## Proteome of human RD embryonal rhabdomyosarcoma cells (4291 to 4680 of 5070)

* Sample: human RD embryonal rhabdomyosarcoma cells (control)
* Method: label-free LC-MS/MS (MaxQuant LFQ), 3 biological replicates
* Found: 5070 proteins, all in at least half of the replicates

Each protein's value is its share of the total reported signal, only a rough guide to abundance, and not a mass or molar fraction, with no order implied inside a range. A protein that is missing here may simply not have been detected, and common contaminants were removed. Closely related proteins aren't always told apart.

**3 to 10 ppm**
* AAGAB
* ABCC4
* ABHD14B
* ABR
* ACTR5
* ACTR6
* ACY1
* ADAM10
* ADAM12
* AFG2B
* AKAP13
* ALAD
* ALG10B/ALG10
* ALG12
* ALG9
* ANAPC2
* ANKRD13A
* ANKRD17
* ANPEP
* ARHGAP12
* ARID4B
* ASCC2
* ASF1A
* ASL
* ATF6
* ATG4B
* ATG5
* ATG7
* BAK1
* BASP1
* BBX
* BRAP
* BSDC1
* BUD23
* C1GALT1
* C2CD5
* CAVIN2
* CBLL1
* CCDC50
* CCZ1/CCZ1B
* CDC42BPA
* CDCA5
* CDK12
* CEBPB
* CHAC2
* CHD1
* CHN1
* CIAO2B
* CISD3
* CLP1
* CNNM3
* COA1
* COBL
* COG1
* COL5A1
* COMMD6
* COQ7
* CPM
* CPNE2
* CPNE7
* CRELD1
* CROT
* CSNK1G2/CSNK1G3
* CTTNBP2NL
* CUTA
* CXXC1
* CYBC1
* DAXX
* DCK
* DENND10/DENND10P1
* DGLUCY
* DGUOK
* DHTKD1
* DHX33
* DKK1
* DNAAF5
* DOK1
* DRG2
* EFHD1
* EHBP1L1
* EIF2D
* ENO2
* ENPP1
* EPHB3
* ETV6
* EXOC3
* EXOC7
* EXOC8
* FABP3
* FARP2
* FASTKD1
* FBXL12
* FBXL18
* FBXO22
* FHOD1
* FIBP
* FLAD1
* FOCAD
* FPGS
* FRMD3
* FRYL
* FTSJ1
* FUNDC2
* GABARAP
* GAK
* GATAD1
* GBP2
* GDAP2
* GID8
* GIT2
* GK/GK3
* GLT8D2
* GMPPB
* GNAI1
* GNPDA2
* GPN1
* GPR89A/GPR89B
* GSTT2B/GSTT2
* GTF2H3
* HCFC2
* HDAC3
* HDDC2
* HERC2
* HIKESHI
* HIRA
* HIRIP3
* HMBS
* HMOX1
* HPF1
* HPS6
* HRC
* HSCB
* IER3IP1
* IGBP1
* INPP5K
* IQGAP3
* ISCA1
* ISCA2
* ISG20L2
* ITGA7
* JAK1
* KAT8
* KDM5A
* KIAA1191
* KIAA1217
* KIFC1
* L3HYPDH
* LAMA5
* LONP2
* LRIF1
* LRRC1
* LRRC41
* LTN1
* LYPLA2
* MAP2K3
* MAP2K4
* MAPKAPK3
* MBLAC2
* MED16
* MED23
* MED4
* MED6
* MET
* METAP1D
* METTL17
* METTL3
* METTL9
* MGRN1
* MICALL1
* MKRN2
* MMTAG2
* MNAT1
* MORC3
* MRGBP
* MSC
* MTERF1
* MTFR1L
* MTMR6
* MTRES1
* MYL9
* MYO18A
* MYO5A
* NAAA
* NAF1
* NAV1
* NAV2
* NBN
* NCK2
* NCS1
* NDFIP1
* NDN
* NDUFAF5
* NDUFAF8
* NDUFS4
* NECTIN1
* NEDD1
* NEPRO
* NFIC
* NFYB
* NIBAN1
* NMNAT1
* NR2C2AP
* NR3C1
* NSL1
* NSRP1
* NTN5
* NUDT14
* NUDT16
* NVL
* OBSL1
* OCRL
* OLFML2A
* ORC4
* OSBPL11
* OSGEP
* OSTM1
* OTULIN
* OTULINL
* OVCA2
* PARG
* PATL1
* PAWR
* PAX5
* PAXIP1
* PCF11
* PDE6D
* PEX16
* PFDN4
* PHF8
* PHLDB1
* PI4KA
* PIK3C3
* PIK3R4
* PIMREG
* PITX2
* PMS1
* PNPLA8
* POLE
* POLR1F
* POLR1H
* POLR2J/POLR2J3/POLR2J2
* POLR3C
* PPFIA1
* PPIL2
* PPIP5K2/PPIP5K1
* PRIM1
* PRKCD
* PRPF18
* PRRC2B
* PSME3IP1
* PSME4
* PURA
* QNG1
* RAB5A
* RABEP2
* RAF1
* RAI1
* RASA1
* RBFA
* RBM6
* RBPMS
* RELCH
* RGMB
* RNF113A
* RPP14
* RSBN1
* RUNX1
* SAMD4B
* SAMD9
* SAP130
* SAP30BP
* SASH1
* SCAI
* SCD5
* SCML2
* SDE2
* SEC22A
* SEMA3A
* SFXN2
* SHC1
* SIN3B
* SKP2
* SLC12A7
* SLC12A9
* SLC16A3
* SLC27A1
* SLC30A9
* SLC37A4
* SLC39A6
* SLC41A3
* SLC7A1
* SLC9A1
* SLF2
* SLX9
* SMYD3
* SNAP29
* SNCA
* SNRNP27
* SOS1
* SOX8
* SPINDOC
* SPPL2A
* SPTBN2
* SQLE
* SS18
* SSNA1
* STAU2
* STBD1
* STEAP3
* STEEP1
* STK38
* STMN3
* STX10
* SUDS3
* SUMO3
* SV2A
* SYNGR2
* TAB1
* TAF1
* TAF8
* TAOK1
* TARBP2
* TBC1D5
* TCEAL4
* TCTN3
* TELO2
* TENM3
* TERF1
* TGFB1I1
* TGFBR1
* TGFBR2
* THAP11
* THG1L
* TK1
* TLE1/TLE4/TLE2
* TMBIM6
* TMEM120A
* TMEM181
* TMEM237
* TMEM59
* TMEM68
* TNFRSF10B
* TOP3A
* TP53BP2
* TRAF2
* TREX1
* TRIM21
* TRIOBP
* TRIP10
* TRIP4
* TSSC4
* TTC17
* TTC19
* TTC27
* TUT4
* TVP23C/TVP23B
* TXNDC16
* UAP1L1
* UBE2A
* UBE2J1
* UBIAD1
* UBL7
* UBXN6
* UQCC1
* UQCC3
* UQCC6
* URI1
* USF2
* USP36
* USP48
* VAC14
* VEZT
* VMA22
* VPS33B
* VRK2
* WAC
* WASH3P/WASH2P/WASHC1/…
* WDR11
* WDR76
* WRAP53
* ZDHHC13
* ZDHHC17
* ZDHHC5
* ZFC3H1
* ZNF330
* ZNF362
* ZNF579
* ZNF592
* ZWILCH
* ZYG11B